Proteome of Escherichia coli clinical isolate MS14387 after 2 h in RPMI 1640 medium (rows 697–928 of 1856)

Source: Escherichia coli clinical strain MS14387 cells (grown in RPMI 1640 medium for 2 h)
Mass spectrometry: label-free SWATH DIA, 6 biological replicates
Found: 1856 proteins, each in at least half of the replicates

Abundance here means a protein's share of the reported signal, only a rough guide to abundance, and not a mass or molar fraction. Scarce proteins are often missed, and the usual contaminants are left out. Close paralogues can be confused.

yjgR: 160 ppm; yhjJ: 160 ppm; purU: 160 ppm; glpX: 160 ppm; yidA: 160 ppm; loiP: 160 ppm; lsrF: 160 ppm; nfuA: 160 ppm; yiaF: 160 ppm; dolP: 160 ppm.
ydiH: 160 ppm; ydgJ: 160 ppm; hsdR: 160 ppm; rsmC: 150 ppm; tas: 150 ppm; nrdR: 150 ppm; sbcC: 150 ppm; fumC: 150 ppm; rlmB: 150 ppm; uxaC: 150 ppm.
pntB: 150 ppm; lpxA: 150 ppm; mog: 150 ppm; kdsB: 150 ppm; yeaY: 150 ppm; bepA: 150 ppm; ydhR: 150 ppm; ydhF: 150 ppm; ppx: 150 ppm; aidB: 150 ppm.
gnsB: 150 ppm; rob: 150 ppm; ynfF: 150 ppm; yibT: 150 ppm; pqiB: 140 ppm; yciI: 140 ppm; ligA: 140 ppm; hxpB: 140 ppm; ribB: 140 ppm; aldA: 140 ppm.
bioD2: 140 ppm; hemB: 140 ppm; mppA: 140 ppm; minE: 140 ppm; psd: 140 ppm; amn: 140 ppm; parC: 140 ppm; ugpB: 140 ppm; dhaK: 140 ppm; dnaN: 140 ppm.
solA: 140 ppm; lsrB: 140 ppm; hpf: 140 ppm; gstB: 140 ppm; engB: 140 ppm; gsiB: 140 ppm; hrpA: 140 ppm; psiF: 140 ppm; accB: 140 ppm; dmsB: 140 ppm.
dut: 140 ppm; cfa: 140 ppm; yniA: 140 ppm; ptrA: 130 ppm; yeiP: 130 ppm; surE: 130 ppm; ytfE: 130 ppm; hmp: 130 ppm; gpr: 130 ppm; yahO: 130 ppm.
ychN: 130 ppm; tsx: 130 ppm; ihfB: 130 ppm; ydcS: 130 ppm; ompX: 130 ppm; recB: 130 ppm; hscA: 130 ppm; rcsB: 130 ppm; yjhG: 130 ppm; fumB: 130 ppm.
ppiA: 130 ppm; mukB: 130 ppm; yceF: 130 ppm; pth: 130 ppm; ssnA: 130 ppm; ydjY: 130 ppm; yiiS: 130 ppm; fruA: 130 ppm; argT: 130 ppm; bglA: 130 ppm.
metH: 130 ppm; lipA: 130 ppm; fdhE: 130 ppm; yraR: 120 ppm; orn: 120 ppm; metR: 120 ppm; mnmE: 120 ppm; gutQ: 120 ppm; kdgR: 120 ppm; prfC: 120 ppm.
yciF: 120 ppm; lptB: 120 ppm; fucU: 120 ppm; rdgB: 120 ppm; ysgA: 120 ppm; amyA: 120 ppm; yfgM: 120 ppm; lolB: 120 ppm; murG: 120 ppm; rof: 120 ppm.
evgA: 120 ppm; arcB: 120 ppm; glnQ: 120 ppm; ltaE: 120 ppm; yjdJ: 120 ppm; efeO: 120 ppm; ybaK: 120 ppm; preT: 120 ppm; ghrA: 120 ppm; ybhC: 120 ppm.
baeR: 120 ppm; pxpC: 120 ppm; yeeN: 120 ppm; rapZ: 120 ppm; nnr: 110 ppm; dcyD: 110 ppm; yecA: 110 ppm; hslV: 110 ppm; yhiI: 110 ppm; ppsR: 110 ppm.
ygiM: 110 ppm; trpE: 110 ppm; fmt: 110 ppm; aphA: 110 ppm; mlaA: 110 ppm; fadB: 110 ppm; dsbC: 110 ppm; sppA: 110 ppm; glpT: 110 ppm; yciK: 110 ppm.
yggX: 110 ppm; yfcH: 110 ppm; tdcE: 110 ppm; ybeD: 110 ppm; nfsB: 110 ppm; fucO: 110 ppm; ycaR: 110 ppm; yicH: 110 ppm; ybaB: 100 ppm; blc: 100 ppm.
ycdY: 100 ppm; hsdS: 100 ppm; yncE: 100 ppm; ynfG: 100 ppm; cobB: 100 ppm; rlmJ: 100 ppm; appA: 100 ppm; deaD: 100 ppm; rbsK: 100 ppm; yahJ: 100 ppm.
hisB: 100 ppm; ynfD: 100 ppm; yedD: 100 ppm; mutS: 100 ppm; creA: 100 ppm; selA: 100 ppm; asmA: 100 ppm; ygeY: 100 ppm; yibL: 99 ppm; wzzB: 99 ppm.
hypE: 99 ppm; folC: 99 ppm; ftsE: 99 ppm; tyrR: 98 ppm; murC: 98 ppm; roxA: 98 ppm; btuB: 97 ppm; tyrB: 97 ppm; selB: 97 ppm; mdoH: 97 ppm.
minC: 96 ppm; proXp-y: 96 ppm; ubiD: 96 ppm; tatA: 96 ppm; cusB: 95 ppm; dadX: 95 ppm; nagD: 95 ppm; parE: 95 ppm; ddlB: 95 ppm; purN: 95 ppm.
gcd: 94 ppm; malM: 94 ppm; sspB: 94 ppm; yceD: 93 ppm; hisF: 93 ppm; yghX: 93 ppm; alaA: 93 ppm; sufB: 93 ppm; yihX: 93 ppm; lepB: 93 ppm.
mlaF: 93 ppm; miaA: 93 ppm; qmcA: 92 ppm; ycbX: 92 ppm; pqiC: 92 ppm; glnG: 92 ppm; folA: 91 ppm; hemH: 91 ppm; rnc: 91 ppm; aroA: 91 ppm.
uxuB: 91 ppm; otsB: 90 ppm; yjeI: 90 ppm; tesB: 90 ppm; cnoX: 90 ppm; cyoB: 89 ppm; ppnP: 89 ppm; rplW: 89 ppm; ndh: 89 ppm; yebE: 89 ppm.
dapB: 89 ppm; tsaD: 88 ppm; metJ: 88 ppm; ubiF: 88 ppm; garD: 88 ppm; aroH: 87 ppm; patZ: 87 ppm; dsbG: 87 ppm; ybjI: 87 ppm; ptsN: 86 ppm.
trpGD: 86 ppm; mnmG: 86 ppm.